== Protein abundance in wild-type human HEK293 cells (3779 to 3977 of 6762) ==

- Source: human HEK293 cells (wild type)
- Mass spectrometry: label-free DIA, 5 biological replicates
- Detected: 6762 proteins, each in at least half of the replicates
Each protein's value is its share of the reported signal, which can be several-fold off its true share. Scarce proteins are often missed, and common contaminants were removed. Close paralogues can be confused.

- KLC4 (Kinesin light chain 4) [32 ppm]
- NARS2 (Asparaginyl-tRNA synthetase) [32 ppm]
- NT5C3A (Cytosolic 5'-nucleotidase 3A) [32 ppm]
- TMEM161A (Transmembrane protein 161A) [32 ppm]
- CTSA (Lysosomal protective protein) [32 ppm]
- GOPC (Golgi-associated PDZ and coiled-coil motif-containing protein) [32 ppm]
- PLGRKT (Plasminogen receptor (KT)) [32 ppm]
- PEPD (Xaa-Pro dipeptidase) [32 ppm]
- BAIAP2L1 (BAR/IMD domain-containing adapter protein 2-like 1) [32 ppm]
- BET1 (BET1 homolog) [32 ppm]
- WDR41 (WD repeat-containing protein 41) [32 ppm]
- SLC38A1 (Sodium-coupled neutral amino acid symporter 1) [32 ppm]
- BUD13 (BUD13 homolog) [32 ppm]
- QRSL1 (Glutamyl-tRNA(Gln) amidotransferase subunit A, mitochondrial) [32 ppm]
- CRTC3 (CREB-regulated transcription coactivator 3) [32 ppm, detected in 4 of 5]
- ERI1 (3'-5' exoribonuclease 1) [32 ppm]
- XXYLT1 (Xyloside xylosyltransferase 1) [32 ppm]
- CHMP4A (Charged multivesicular body protein 4a) [32 ppm]
- RGS10 (Regulator of G-protein signaling 10) [32 ppm]
- GCC2 (GRIP and coiled-coil domain-containing protein 2) [32 ppm]
- FNDC3A (Fibronectin type-III domain-containing protein 3A) [32 ppm]
- SCYL1 (N-terminal kinase-like protein) [32 ppm]
- ZBTB33 (Transcriptional regulator Kaiso) [32 ppm]
- EFHD2 (EF-hand domain-containing protein D2) [32 ppm]
- INTS14 (Integrator complex subunit 14) [32 ppm]
- C2CD5 (C2 domain-containing protein 5) [32 ppm]
- LGALS1 (Galectin-1) [32 ppm]
- NDUFV3 (NADH dehydrogenase [ubiquinone] flavoprotein 3, mitochondrial) [32 ppm]
- ANKRD52 (Serine/threonine-protein phosphatase 6 regulatory ankyrin repeat subunit C) [32 ppm]
- BPTF (Nucleosome-remodeling factor subunit BPTF) [32 ppm]
- DNPEP (Aspartyl aminopeptidase) [32 ppm]
- TMED1 (Transmembrane emp24 domain-containing protein 1) [32 ppm]
- HAUS6 (HAUS augmin-like complex subunit 6) [32 ppm]
- FARP1 (FERM, ARHGEF and pleckstrin domain-containing protein 1) [32 ppm]
- EP400 (E1A-binding protein p400) [32 ppm]
- EMC4 (ER membrane protein complex subunit 4) [32 ppm]
- BCKDK (Branched-chain alpha-ketoacid dehydrogenase kinase) [32 ppm]
- EMC3 (ER membrane protein complex subunit 3) [32 ppm]
- REPS1 (RalBP1-associated Eps domain-containing protein 1) [32 ppm]
- WDR73 (Integrator complex assembly factor WDR73) [32 ppm]
- IGF1R (Insulin-like growth factor 1 receptor) [32 ppm]
- PEX19 (Peroxisomal biogenesis factor 19) [32 ppm]
- MAP2K7 (Dual specificity mitogen-activated protein kinase kinase 7) [32 ppm]
- EXOC7 (Exocyst complex component 7) [32 ppm]
- STK24 (Serine/threonine-protein kinase 24) [32 ppm]
- MED24 (Mediator of RNA polymerase II transcription subunit 24) [32 ppm]
- PMVK (Phosphomevalonate kinase) [32 ppm]
- FLYWCH2 (FLYWCH family member 2) [32 ppm]
- POLG (DNA polymerase subunit gamma-1) [32 ppm]
- IFI30 (Gamma-interferon-inducible lysosomal thiol reductase) [32 ppm]
- GXYLT1 (Glucoside xylosyltransferase 1) [32 ppm]
- VPS28 (Vacuolar protein sorting-associated protein 28 homolog) [32 ppm]
- PPIE (Peptidyl-prolyl cis-trans isomerase E) [32 ppm]
- LYRM2 (LYR motif-containing protein 2) [32 ppm]
- CCDC18 (Coiled-coil domain-containing protein 18) [32 ppm]
- CHPF2 (Chondroitin sulfate glucuronyltransferase) [32 ppm]
- RAB5A (Ras-related protein Rab-5A) [32 ppm]
- SLC25A21 (Mitochondrial 2-oxodicarboxylate carrier) [32 ppm]
- SDCBP (Syntenin-1) [32 ppm]
- USF1 (Upstream stimulatory factor 1) [32 ppm]
- MTF2 (Metal-response element-binding transcription factor 2) [32 ppm]
- GPCPD1 (Glycerophosphocholine phosphodiesterase GPCPD1) [32 ppm]
- PALS1 (Protein PALS1) [32 ppm]
- BRD7 (Bromodomain-containing protein 7) [32 ppm]
- COL4A1 (Collagen alpha-1(IV) chain) [32 ppm]
- CHD3 (Chromodomain-helicase-DNA-binding protein 3) [31 ppm]
- MVD (Diphosphomevalonate decarboxylase) [31 ppm]
- USP24 (Ubiquitin carboxyl-terminal hydrolase 24) [31 ppm]
- ZNG1A (Zinc-regulated GTPase metalloprotein activator 1A) [31 ppm]
- TAF5L (TAF5-like RNA polymerase II p300/CBP-associated factor-associated factor 65 kDa subunit 5L) [31 ppm]
- MAD2L2 (Mitotic spindle assembly checkpoint protein MAD2B) [31 ppm]
- LRCH1 (Leucine-rich repeat and calponin homology domain-containing protein 1) [31 ppm]
- FBN2 (Fibrillin-2) [31 ppm]
- RABGEF1 (Rab5 GDP/GTP exchange factor) [31 ppm]
- CLSPN (Claspin) [31 ppm]
- CNOT8 (CCR4-NOT transcription complex subunit 8) [31 ppm]
- LSM14B (Protein LSM14 homolog B) [31 ppm]
- CASP8 (Caspase-8) [31 ppm]
- RNGTT (mRNA-capping enzyme) [31 ppm]
- COL14A1 (Collagen alpha-1(XIV) chain) [31 ppm]
- ANXA1 (Annexin A1) [31 ppm]
- TTC9C (Tetratricopeptide repeat protein 9C) [31 ppm]
- KIF3A (Kinesin-like protein KIF3A) [31 ppm]
- POLR3H (DNA-directed RNA polymerase III subunit RPC8) [31 ppm]
- NCBP2AS2 (Protein NCBP2AS2) [31 ppm]
- MAPK9 (Mitogen-activated protein kinase 9) [31 ppm]
- SUGP1 (SURP and G-patch domain-containing protein 1) [31 ppm]
- SRCAP (Helicase SRCAP) [31 ppm]
- BIRC6 (Dual E2 ubiquitin-conjugating enzyme/E3 ubiquitin-protein ligase BIRC6) [31 ppm]
- POLR3D (DNA-directed RNA polymerase III subunit RPC4) [31 ppm]
- ATP11C (Phospholipid-transporting ATPase IG) [31 ppm]
- TXNDC15 (Thioredoxin domain-containing protein 15) [31 ppm]
- DPH5 (Diphthine methyl ester synthase) [31 ppm]
- DCTN5 (Dynactin subunit 5) [31 ppm]
- PRPSAP1 (Phosphoribosyl pyrophosphate synthase-associated protein 1) [31 ppm]
- CIP2A (Protein CIP2A) [31 ppm]
- SLC25A20 (Mitochondrial carnitine/acylcarnitine carrier protein) [31 ppm]
- CCDC59 (Thyroid transcription factor 1-associated protein 26) [31 ppm]
- CWC22 (Pre-mRNA-splicing factor CWC22 homolog) [31 ppm]
- ESRP2 (Epithelial splicing regulatory protein 2) [31 ppm]
- RTKN (Rhotekin) [31 ppm]
- CRELD2 (Protein disulfide isomerase CRELD2) [31 ppm]
- DNAJB12 (DnaJ homolog subfamily B member 12) [31 ppm]
- ATRN (Attractin) [31 ppm]
- TWNK (Twinkle mtDNA helicase) [31 ppm]
- PTPRG (Receptor-type tyrosine-protein phosphatase gamma) [31 ppm]
- RRP36 (Ribosomal RNA processing protein 36 homolog) [31 ppm]
- ZNF280C (Zinc finger protein 280C) [31 ppm]
- SURF2 (Surfeit locus protein 2) [31 ppm]
- TRAPPC6A (Trafficking protein particle complex subunit 6A) [31 ppm]
- EPS15L1 (Epidermal growth factor receptor substrate 15-like 1) [31 ppm]
- TASOR (Protein TASOR) [31 ppm]
- HOXA13 (Homeobox protein Hox-A13) [31 ppm]
- ARHGEF18 (Rho guanine nucleotide exchange factor 18) [31 ppm]
- APOOL (MICOS complex subunit MIC27) [31 ppm]
- RREB1 (Ras-responsive element-binding protein 1) [31 ppm]
- TDRKH (Tudor and KH domain-containing protein) [31 ppm]
- MFF (Mitochondrial fission factor) [31 ppm]
- PPP1R8 (Nuclear inhibitor of protein phosphatase 1) [31 ppm]
- ATF1 (Cyclic AMP-dependent transcription factor ATF-1) [31 ppm]
- FAIM (Fas apoptotic inhibitory molecule 1) [31 ppm]
- NUDT2 (Bis(5'-nucleosyl)-tetraphosphatase [asymmetrical]) [31 ppm]
- SLC25A12 (Electrogenic aspartate/glutamate antiporter SLC25A12, mitochondrial) [31 ppm]
- ITGA5 (Integrin alpha-5) [31 ppm]
- PTCD1 (Pentatricopeptide repeat-containing protein 1, mitochondrial) [31 ppm]
- CDC42EP1 (Cdc42 effector protein 1) [31 ppm]
- XRCC4 (DNA repair protein XRCC4) [31 ppm]
- PHF8 (Histone lysine demethylase PHF8) [31 ppm]
- ATP6V1F (V-type proton ATPase subunit F) [31 ppm]
- TPBG (Trophoblast glycoprotein) [31 ppm]
- VPS33A (Vacuolar protein sorting-associated protein 33A) [31 ppm]
- STX18 (Syntaxin-18) [31 ppm]
- CIAO2A (Cytosolic iron-sulfur assembly component 2A) [31 ppm]
- PSMG4 (Proteasome assembly chaperone 4) [31 ppm]
- POMGNT2 (Protein O-linked-mannose beta-1,4-N-acetylglucosaminyltransferase 2) [31 ppm]
- HSD17B7 (3-keto-steroid reductase/17-beta-hydroxysteroid dehydrogenase 7) [31 ppm]
- DDX31 (ATP-dependent DNA helicase DDX31) [31 ppm]
- COX7A2L (Cytochrome c oxidase subunit 7A2-like, mitochondrial) [31 ppm]
- TMEM209 (Transmembrane protein 209) [31 ppm]
- WASHC4 (WASH complex subunit 4) [31 ppm]
- KDM2A (Lysine-specific demethylase 2A) [30 ppm]
- UBE2H (Ubiquitin-conjugating enzyme E2 H) [30 ppm]
- CENPM (Centromere protein M) [30 ppm]
- MTMR1 (Phosphatidylinositol-3-phosphate phosphatase MTMR1) [30 ppm]
- FSTL1 (Follistatin-related protein 1) [30 ppm]
- HERC5 (E3 ISG15--protein ligase HERC5) [30 ppm]
- MED21 (Mediator of RNA polymerase II transcription subunit 21) [30 ppm]
- CCDC137 (Coiled-coil domain-containing protein 137) [30 ppm]
- SLC6A15 (Sodium-dependent neutral amino acid transporter B(0)AT2) [30 ppm]
- HAUS4 (HAUS augmin-like complex subunit 4) [30 ppm]
- CHUK (Inhibitor of nuclear factor kappa-B kinase subunit alpha) [30 ppm]
- AACS (Acetoacetyl-CoA synthetase) [30 ppm]
- PAXBP1 (PAX3- and PAX7-binding protein 1) [30 ppm]
- ENPP4 (Bis(5'-adenosyl)-triphosphatase ENPP4) [30 ppm]
- IRAK1 (Interleukin-1 receptor-associated kinase 1) [30 ppm]
- CDC42EP4 (Cdc42 effector protein 4) [30 ppm]
- SRGAP2 (SLIT-ROBO Rho GTPase-activating protein 2) [30 ppm]
- PPP1R2 (Protein phosphatase inhibitor 2) [30 ppm]
- NFKBIB (NF-kappa-B inhibitor beta) [30 ppm]
- ZNF579 (Zinc finger protein 579) [30 ppm]
- TANC1 (Protein TANC1) [30 ppm]
- TRIP11 (Thyroid receptor-interacting protein 11) [30 ppm]
- PROSER1 (Proline and serine-rich protein 1) [30 ppm]
- KMT2D (Histone-lysine N-methyltransferase 2D) [30 ppm]
- COG3 (Conserved oligomeric Golgi complex subunit 3) [30 ppm]
- MLLT1 (Protein ENL) [30 ppm]
- SPOP (Speckle-type POZ protein) [30 ppm]
- SCAF1 (Splicing factor, arginine/serine-rich 19) [30 ppm]
- OXNAD1 (Oxidoreductase NAD-binding domain-containing protein 1) [30 ppm]
- MRPL32 (Large ribosomal subunit protein bL32m) [30 ppm]
- PHKB (Phosphorylase b kinase regulatory subunit beta) [30 ppm]
- SNX4 (Sorting nexin-4) [30 ppm]
- ZFYVE16 (Zinc finger FYVE domain-containing protein 16) [30 ppm]
- GPALPP1 (GPALPP motifs-containing protein 1) [30 ppm]
- JADE3 (Protein Jade-3) [30 ppm]
- TRNT1 (CCA tRNA nucleotidyltransferase 1, mitochondrial) [30 ppm]
- MED23 (Mediator of RNA polymerase II transcription subunit 23) [30 ppm]
- ANK3 (Ankyrin-3) [30 ppm]
- VPS33B (Vacuolar protein sorting-associated protein 33B) [30 ppm]
- GOLGA7 (Golgin subfamily A member 7) [30 ppm]
- ROCK1 (Rho-associated protein kinase 1) [30 ppm]
- BLM (RecQ-like DNA helicase BLM) [30 ppm]
- TBP (TATA-box-binding protein) [30 ppm]
- LTN1 (E3 ubiquitin-protein ligase listerin) [30 ppm]
- INTS10 (Integrator complex subunit 10) [30 ppm]
- SETDB1 (Histone-lysine N-methyltransferase SETDB1) [30 ppm]
- AIF1L (Allograft inflammatory factor 1-like) [30 ppm]
- PRRC1 (Protein PRRC1) [30 ppm]
- MTIF2 (Translation initiation factor IF-2, mitochondrial) [30 ppm]
- TRIP12 (E3 ubiquitin-protein ligase TRIP12) [30 ppm]
- DYNLT3 (Dynein light chain Tctex-type 3) [30 ppm]
- FCHO2 (F-BAR domain only protein 2) [30 ppm]
- MED15 (Mediator of RNA polymerase II transcription subunit 15) [30 ppm]
- PAXIP1 (PAX-interacting protein 1) [30 ppm]
- STX4 (Syntaxin-4) [30 ppm]
- RIOX2 (Ribosomal oxygenase 2) [30 ppm]
- ENO3 (Beta-enolase) [30 ppm]
- ADGRE5 (Adhesion G protein-coupled receptor E5) [30 ppm]
- THUMPD1 (THUMP domain-containing protein 1) [30 ppm]